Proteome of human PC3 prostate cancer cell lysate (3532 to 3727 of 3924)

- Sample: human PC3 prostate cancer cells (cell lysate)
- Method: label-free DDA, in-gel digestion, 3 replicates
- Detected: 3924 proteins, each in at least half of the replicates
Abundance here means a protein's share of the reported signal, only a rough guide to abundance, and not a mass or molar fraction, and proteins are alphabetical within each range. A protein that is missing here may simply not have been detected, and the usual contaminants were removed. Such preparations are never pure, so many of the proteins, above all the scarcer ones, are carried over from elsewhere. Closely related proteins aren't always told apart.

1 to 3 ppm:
ABCB8 (Mitochondrial potassium channel ATP-binding subunit) [Q9NUT2]: annotated in: mitochondrion; ACSF3 (Malonate--CoA ligase ACSF3, mitochondrial) [Q4G176]: annotated in: mitochondrion; ACTA1 (Actin, alpha skeletal muscle) [P68133]: annotated in: cytoplasm and cytoskeleton; AFG2B (ATPase family gene 2 protein homolog B) [Q9BVQ7]: annotated in: cytoplasm and cytoskeleton; ALG11 (GDP-Man:Man(3)GlcNAc(2)-PP-Dol alpha-1,2-mannosyltransferase) [Q2TAA5]: annotated in: endoplasmic reticulum; ALG13 (UDP-N-acetylglucosamine transferase subunit ALG13) [Q9NP73]: annotated in: endoplasmic reticulum; ANAPC1 (Anaphase-promoting complex subunit 1) [Q9H1A4]; ARHGEF16 (Rho guanine nucleotide exchange factor 16) [Q5VV41]: annotated in: cytoplasm; ARHGEF7 (Rho guanine nucleotide exchange factor 7) [Q14155]: annotated in: cell junction and focal adhesion; ARIH2 (E3 ubiquitin-protein ligase ARIH2) [O95376]: annotated in: nucleus and cytoplasm; ARL6IP1 (ADP-ribosylation factor-like protein 6-interacting protein 1) [Q15041]: annotated in: endomembrane system and endoplasmic reticulum; ARMC6 (Armadillo repeat-containing protein 6) [Q6NXE6]; ASCC1 (Activating signal cointegrator 1 complex subunit 1) [Q8N9N2]: annotated in: nucleus; ATP6AP1 (V-type proton ATPase subunit S1) [Q15904]: annotated in: endoplasmic reticulum and cytoplasmic vesicle; BAG5 (BAG family molecular chaperone regulator 5) [Q9UL15]; BCL10 (B-cell lymphoma/leukemia 10) [O95999]: annotated in: cytoplasm and perinuclear region; BPHL (Serine hydrolase BPHL) [Q86WA6]: annotated in: mitochondrion; CCDC25 (Coiled-coil domain-containing protein 25) [Q86WR0]: annotated in: cell membrane and endomembrane system; CDH2 (Cadherin-2) [P19022]: annotated in: cell membrane and sarcolemma; CELSR1 (Cadherin EGF LAG seven-pass G-type receptor 1) [Q9NYQ6]: annotated in: cell membrane.
CEP170 (Centrosomal protein of 170 kDa) [Q5SW79]: annotated in: cytoplasm and cytoskeleton; CGN (Cingulin) [Q9P2M7]: annotated in: cell junction and tight junction; CHAMP1 (Chromosome alignment-maintaining phosphoprotein 1) [Q96JM3]: annotated in: nucleus and chromosome; CHTF18 (Chromosome transmission fidelity protein 18 homolog) [Q8WVB6]: annotated in: nucleus; CIAO3 (Cytosolic iron-sulfur assembly component 3) [Q9H6Q4]; CLIP2 (CAP-Gly domain-containing linker protein 2) [Q9UDT6]: annotated in: cytoplasm and cytoskeleton; COMMD4 (COMM domain-containing protein 4) [Q9H0A8]: annotated in: cytoplasm and nucleus; COQ3 (Ubiquinone biosynthesis O-methyltransferase, mitochondrial) [Q9NZJ6]: annotated in: mitochondrion; CPQ (Carboxypeptidase Q) [Q9Y646]: annotated in: endoplasmic reticulum and Golgi; CRYBG1 (Beta/gamma crystallin domain-containing protein 1) [Q9Y4K1]; CXADR (Coxsackievirus and adenovirus receptor) [P78310]: annotated in: cell membrane and basolateral cell membrane; CYFIP2 (Cytoplasmic FMR1-interacting protein 2) [Q96F07]: annotated in: cytoplasm and nucleus; DAXX (Death domain-associated protein 6) [Q9UER7]: annotated in: cytoplasm and nucleus; DCAF13 (DDB1- and CUL4-associated factor 13) [Q9NV06]: annotated in: nucleus and nucleolus; DDB2 (DNA damage-binding protein 2) [Q92466]: annotated in: nucleus and chromosome; DDX31 (ATP-dependent DNA helicase DDX31) [Q9H8H2]: annotated in: nucleus and nucleolus; DHX40 (Probable ATP-dependent RNA helicase DHX40) [Q8IX18]; DICER1 (Endoribonuclease Dicer) [Q9UPY3]: annotated in: cytoplasm and perinuclear region; DNM1 (Dynamin-1) [Q05193]: annotated in: cell membrane and membrane; DOP1B (Protein DOP1B) [Q9Y3R5]: annotated in: early endosome membrane and Golgi.
DTNB (Dystrobrevin beta) [O60941]: annotated in: cytoplasm and postsynaptic density; ELMO3 (Engulfment and cell motility protein 3) [Q96BJ8]: annotated in: cytoplasm; EP300 (Histone acetyltransferase p300) [Q09472]: annotated in: cytoplasm and nucleus; EXOC3 (Exocyst complex component 3) [O60645]: annotated in: cytoplasm and perinuclear region; FAM20B (Glycosaminoglycan xylosylkinase) [O75063]: annotated in: Golgi; FAM83H (Protein FAM83H) [Q6ZRV2]: annotated in: cytoplasm and cytoskeleton; FANCD2 (Fanconi anemia group D2 protein) [Q9BXW9]: annotated in: nucleus; FBXW11 (F-box/WD repeat-containing protein 11) [Q9UKB1]: annotated in: cytoplasm and nucleus; FERMT1 (Fermitin family homolog 1) [Q9BQL6]: annotated in: cytoplasm and cytoskeleton; FST (Follistatin) [P19883]: annotated in: secreted and nucleus; GDAP2 (Ganglioside-induced differentiation-associated protein 2) [Q9NXN4]; GIGYF2 (GRB10-interacting GYF protein 2) [Q6Y7W6]; GINS1 (DNA replication complex GINS protein PSF1) [Q14691]: annotated in: nucleus and chromosome; GINS3 (DNA replication complex GINS protein PSF3) [Q9BRX5]: annotated in: nucleus and chromosome; GOSR1 (Golgi SNAP receptor complex member 1) [O95249]: annotated in: Golgi; GTF2E2 (Transcription initiation factor IIE subunit beta) [P29084]: annotated in: nucleus; HIGD1A (HIG1 domain family member 1A, mitochondrial) [Q9Y241]: annotated in: mitochondrion; HSD17B8 ((3R)-3-hydroxyacyl-CoA dehydrogenase) [Q92506]: annotated in: mitochondrion; INTS6 (Integrator complex subunit 6) [Q9UL03]: annotated in: nucleus and chromosome; ITSN1 (Intersectin-1) [Q15811]: annotated in: endomembrane system and synapse.
KAT7 (Histone acetyltransferase KAT7) [O95251]: annotated in: nucleus and chromosome; KIF15 (Kinesin-like protein KIF15) [Q9NS87]: annotated in: cytoplasm and cytoskeleton; KIF4A (Chromosome-associated kinesin KIF4A) [O95239]: annotated in: nucleus and cytoplasm; KLHDC4 (Kelch domain-containing protein 4) [Q8TBB5]; KLKB1 (Plasma kallikrein) [P03952]: annotated in: secreted; LGMN (Legumain) [Q99538]: annotated in: lysosome; LIG3 (DNA ligase 3) [P49916]: annotated in: mitochondrion and nucleus; LIMS1 (LIM and senescent cell antigen-like-containing domain protein 1) [P48059]: annotated in: cell junction and focal adhesion; LONP2 (Lon protease homolog 2, peroxisomal) [Q86WA8]: annotated in: peroxisome; LPIN1 (Phosphatidate phosphatase LPIN1) [Q14693]: annotated in: cytoplasm and cytosol; LSM14B (Protein LSM14 homolog B) [Q9BX40]: annotated in: cytoplasm and cytoplasmic ribonucleoprotein granule; LYRM7 (Complex III assembly factor LYRM7) [Q5U5X0]: annotated in: mitochondrion; MANEA (Glycoprotein endo-alpha-1,2-mannosidase) [Q5SRI9]: annotated in: Golgi; MAP2K7 (Dual specificity mitogen-activated protein kinase kinase 7) [O14733]: annotated in: nucleus and cytoplasm; MAPRE3 (Microtubule-associated protein RP/EB family member 3) [Q9UPY8]: annotated in: cytoplasm and cytoskeleton; MBTPS1 (Membrane-bound transcription factor site-1 protease) [Q14703]: annotated in: endoplasmic reticulum and Golgi; METTL16 (RNA N(6)-adenosine-methyltransferase METTL16) [Q86W50]: annotated in: nucleus and cytoplasm; MGAT1 (Alpha-1,3-mannosyl-glycoprotein 2-beta-N-acetylglucosaminyltransferase) [P26572]: annotated in: Golgi and cytoplasm; MICU1 (Calcium uptake protein 1, mitochondrial) [Q9BPX6]: annotated in: mitochondrion; MMP1 (Interstitial collagenase) [P03956]: annotated in: secreted and extracellular space.
MMP15 (Matrix metalloproteinase-15) [P51511]: annotated in: membrane; MOB2 (MOB kinase activator 2) [Q70IA6]: annotated in: nucleus and cytoplasm; MORF4L2 (Mortality factor 4-like protein 2) [Q15014]: annotated in: nucleus; MPHOSPH10 (U3 small nucleolar ribonucleoprotein protein MPP10) [O00566]: annotated in: nucleus and nucleolus; MPZL2 (Myelin protein zero-like protein 2) [O60487]: annotated in: membrane; MRPL11 (Large ribosomal subunit protein uL11m) [Q9Y3B7]: annotated in: mitochondrion; MRPL14 (Large ribosomal subunit protein uL14m) [Q6P1L8]: annotated in: mitochondrion; MRPL16 (Large ribosomal subunit protein uL16m) [Q9NX20]: annotated in: mitochondrion; MRPL23 (Large ribosomal subunit protein uL23m) [Q16540]: annotated in: mitochondrion; MSTO1 (Protein misato homolog 1) [Q9BUK6]: annotated in: mitochondrion and cytoplasm; MTMR1 (Phosphatidylinositol-3-phosphate phosphatase MTMR1) [Q13613]: annotated in: cell membrane and cytoplasm; MTMR9 (Myotubularin-related protein 9) [Q96QG7]: annotated in: cytoplasm and cell projection; MTPAP (Poly(A) RNA polymerase, mitochondrial) [Q9NVV4]: annotated in: cytoplasm and mitochondrion; NAA30 (N-alpha-acetyltransferase 30) [Q147X3]: annotated in: cytoplasm and nucleus; NANP (N-acylneuraminate-9-phosphatase) [Q8TBE9]; NCKIPSD (NCK-interacting protein with SH3 domain) [Q9NZQ3]: annotated in: nucleus; NDUFB6 (NADH dehydrogenase [ubiquinone] 1 beta subcomplex subunit 6) [O95139]: annotated in: mitochondrion; NECTIN2 (Nectin-2) [Q92692]: annotated in: cell membrane; NEDD4 (E3 ubiquitin-protein ligase NEDD4) [P46934]: annotated in: cytoplasm and nucleus; NLE1 (Notchless protein homolog 1) [Q9NVX2]: annotated in: nucleus and nucleolus.
NLRP2 (NACHT, LRR and PYD domains-containing protein 2) [Q9NX02]: annotated in: cytoplasm; NLRX1 (NLR family member X1) [Q86UT6]: annotated in: mitochondrion; NPEPL1 (Probable aminopeptidase NPEPL1) [Q8NDH3]; NUB1 (NEDD8 ultimate buster 1) [Q9Y5A7]: annotated in: nucleus; NUDCD2 (NudC domain-containing protein 2) [Q8WVJ2]: annotated in: chromosome and centromere; NUP58 (Nucleoporin p58/p45) [Q9BVL2]: annotated in: nucleus and nuclear pore complex; OS9 (Protein OS-9) [Q13438]: annotated in: endoplasmic reticulum; OSBPL3 (Oxysterol-binding protein-related protein 3) [Q9H4L5]: annotated in: endoplasmic reticulum and cytoplasm; PACS1 (Phosphofurin acidic cluster sorting protein 1) [Q6VY07]: annotated in: Golgi; PAFAH1B3 (Platelet-activating factor acetylhydrolase IB subunit alpha1) [Q15102]: annotated in: cytoplasm; PBXIP1 (Pre-B-cell leukemia transcription factor-interacting protein 1) [Q96AQ6]: annotated in: cytoplasm and cytoskeleton; PCDHB13 (Protocadherin beta-13) [Q9Y5F0]: annotated in: cell membrane; PDCL (Phosducin-like protein) [Q13371]: annotated in: cell projection and cilium; PDCL3 (Phosducin-like protein 3) [Q9H2J4]: annotated in: cytoplasm and perinuclear region; PEA15 (Astrocytic phosphoprotein PEA-15) [Q15121]: annotated in: cytoplasm; PGGT1B (Geranylgeranyl transferase type-1 subunit beta) [P53609]; PGPEP1 (Pyroglutamyl-peptidase 1) [Q9NXJ5]: annotated in: cytoplasm; PHAX (Phosphorylated adapter RNA export protein) [Q9H814]: annotated in: nucleus and nucleoplasm; PHPT1 (14 kDa phosphohistidine phosphatase) [Q9NRX4]: annotated in: cytoplasm; PIGR (Polymeric immunoglobulin receptor) [P01833]: annotated in: cell membrane and secreted.
PIK3C3 (Phosphatidylinositol 3-kinase catalytic subunit type 3) [Q8NEB9]: annotated in: midbody and late endosome; PIK3CB (Phosphatidylinositol 4,5-bisphosphate 3-kinase catalytic subunit beta isoform) [P42338]: annotated in: cytoplasm and nucleus; PIK3CD (Phosphatidylinositol 4,5-bisphosphate 3-kinase catalytic subunit delta isoform) [O00329]: annotated in: cytoplasm; PKN2 (Serine/threonine-protein kinase N2) [Q16513]: annotated in: cytoplasm and nucleus; PLA2G7 (Platelet-activating factor acetylhydrolase) [Q13093]: annotated in: secreted and extracellular space; PLEKHB2 (Pleckstrin homology domain-containing family B member 2) [Q96CS7]: annotated in: recycling endosome membrane; PNN (Pinin) [Q9H307]: annotated in: nucleus and cell junction; PNPLA2 (Patatin-like phospholipase domain-containing protein 2) [Q96AD5]: annotated in: lipid droplet and cell membrane; POLR1E (DNA-directed RNA polymerase I subunit RPA49) [Q9GZS1]: annotated in: nucleus and nucleolus; POM121 (Nuclear envelope pore membrane protein POM 121) [Q96HA1]: annotated in: nucleus and nuclear pore complex; PON1 (Serum paraoxonase/arylesterase 1) [P27169]: annotated in: secreted and extracellular space; PPIL4 (Peptidyl-prolyl cis-trans isomerase-like 4) [Q8WUA2]: annotated in: nucleus; PPM1H (Protein phosphatase 1H) [Q9ULR3]: annotated in: nucleus and cytoplasm; PPP6R2 (Serine/threonine-protein phosphatase 6 regulatory subunit 2) [O75170]: annotated in: cytoplasm; PSMB10 (Proteasome subunit beta type-10) [P40306]: annotated in: cytoplasm and nucleus; PTAR1 (Protein prenyltransferase alpha subunit repeat-containing protein 1) [Q7Z6K3]; PTBP3 (Polypyrimidine tract-binding protein 3) [O95758]; PURB (Transcriptional regulator protein Pur-beta) [Q96QR8]: annotated in: nucleus; PXK (PX domain-containing protein kinase-like protein) [Q7Z7A4]: annotated in: cytoplasm and cell membrane; PXN (Paxillin) [P49023]: annotated in: cytoplasm and cytoskeleton.
RAB2B (Ras-related protein Rab-2B) [Q8WUD1]: annotated in: cell membrane and endoplasmic reticulum; RABL6 (Rab-like protein 6) [Q3YEC7]: annotated in: cytoplasm and nucleus; RAC3 (Ras-related C3 botulinum toxin substrate 3) [P60763]: annotated in: cytoplasm and endomembrane system; RFK (Riboflavin kinase) [Q969G6]: annotated in: cytoplasm; RNASET2 (Ribonuclease T2) [O00584]: annotated in: secreted and lysosome; RNF14 (E3 ubiquitin-protein ligase RNF14) [Q9UBS8]: annotated in: cytoplasm and nucleus; RPF1 (Ribosome production factor 1) [Q9H9Y2]: annotated in: nucleus and nucleolus; RPP38 (Ribonuclease P protein subunit p38) [P78345]: annotated in: nucleus and nucleolus; RPS15 (Small ribosomal subunit protein uS19) [P62841]: annotated in: cytoplasm; RRP8 (Ribosomal RNA-processing protein 8) [O43159]: annotated in: nucleus and nucleolus; RTF2 (Replication termination factor 2) [Q9BY42]: annotated in: chromosome; SAMD4A (Protein Smaug homolog 1) [Q9UPU9]: annotated in: cytoplasm and cell projection; SAP18 (Histone deacetylase complex subunit SAP18) [O00422]: annotated in: nucleus and cytoplasm; SDAD1 (Protein SDA1 homolog) [Q9NVU7]: annotated in: nucleus and nucleolus; SEL1L3 (Protein sel-1 homolog 3) [Q68CR1]: annotated in: membrane; SEMA3C (Semaphorin-3C) [Q99985]: annotated in: secreted; SERPINI1 (Neuroserpin) [Q99574]: annotated in: secreted and cytoplasmic vesicle; SGSM3 (Small G protein signaling modulator 3) [Q96HU1]: annotated in: cytoplasm; SLC25A15 (Mitochondrial ornithine transporter 1) [Q9Y619]: annotated in: mitochondrion; SLC30A9 (Proton-coupled zinc antiporter SLC30A9, mitochondrial) [Q6PML9]: annotated in: mitochondrion and nucleus.
SLITRK3 (SLIT and NTRK-like protein 3) [O94933]: annotated in: membrane; SMG1 (Serine/threonine-protein kinase SMG1) [Q96Q15]: annotated in: nucleus and cytoplasm; SMG9 (Nonsense-mediated mRNA decay factor SMG9) [Q9H0W8]; SNAPIN (SNARE-associated protein Snapin) [O95295]: annotated in: membrane and cytoplasm; SPAG5 (Sperm-associated antigen 5) [Q96R06]: annotated in: cytoplasm and cytoskeleton; SPTBN4 (Spectrin beta chain, non-erythrocytic 4) [Q9H254]: annotated in: cytoplasm and cytoskeleton; SRSF5 (Serine/arginine-rich splicing factor 5) [Q13243]: annotated in: nucleus; SSU72 (RNA polymerase II subunit A C-terminal domain phosphatase SSU72) [Q9NP77]: annotated in: nucleus and cytoplasm; STX3 (Syntaxin-3) [Q13277]: annotated in: apical cell membrane and nucleus; STX5 (Syntaxin-5) [Q13190]: annotated in: endoplasmic reticulum and Golgi; SUB1 (Activated RNA polymerase II transcriptional coactivator p15) [P53999]: annotated in: nucleus; SUMF2 (Inactive C-alpha-formylglycine-generating enzyme 2) [Q8NBJ7]: annotated in: endoplasmic reticulum; SUZ12 (Polycomb protein SUZ12) [Q15022]: annotated in: nucleus; SYNJ1 (Synaptojanin-1) [O43426]: annotated in: cytoplasm and perinuclear region; TAB1 (TGF-beta-activated kinase 1 and MAP3K7-binding protein 1) [Q15750]: annotated in: cytoplasm and cytosol; TACC2 (Transforming acidic coiled-coil-containing protein 2) [O95359]: annotated in: cytoplasm and nucleus; TAOK1 (Serine/threonine-protein kinase TAO1) [Q7L7X3]: annotated in: cytoplasm; TCF25 (Ribosome quality control complex subunit TCF25) [Q9BQ70]: annotated in: nucleus and cytoplasm; TLK2 (Serine/threonine-protein kinase tousled-like 2) [Q86UE8]: annotated in: nucleus and nucleoplasm; TPM1 (Tropomyosin alpha-1 chain) [P09493]: annotated in: cytoplasm and cytoskeleton.
TRIM33 (E3 ubiquitin-protein ligase TRIM33) [Q9UPN9]: annotated in: nucleus; TSC2 (Tuberin) [P49815]: annotated in: lysosome and cytoplasm; TSKU (Tsukushi) [Q8WUA8]: annotated in: secreted; TVP23C (Golgi apparatus membrane protein TVP23 homolog C) [Q96ET8]: annotated in: membrane; TXLNG (Gamma-taxilin) [Q9NUQ3]: annotated in: nucleus and cytoplasm; UBE2G1 (Ubiquitin-conjugating enzyme E2 G1) [P62253]; UBE2R2 (Ubiquitin-conjugating enzyme E2 R2) [Q712K3]; UBR7 (Putative E3 ubiquitin-protein ligase UBR7) [Q8N806]; UGT2B17 (UDP-glucuronosyltransferase 2B17) [O75795]: annotated in: endoplasmic reticulum; UHRF1 (E3 ubiquitin-protein ligase UHRF1) [Q96T88]: annotated in: nucleus; UPP1 (Uridine phosphorylase 1) [Q16831]; VTI1B (Vesicle transport through interaction with t-SNAREs homolog 1B) [Q9UEU0]: annotated in: early endosome membrane and late endosome membrane; WTAP (Pre-mRNA-splicing regulator WTAP) [Q15007]: annotated in: nucleus and nucleoplasm; XYLT2 (Xylosyltransferase 2) [Q9H1B5]: annotated in: Golgi and secreted; ZC3H11A (Zinc finger CCCH domain-containing protein 11A) [O75152]: annotated in: nucleus; ZER1 (Protein zer-1 homolog) [Q7Z7L7].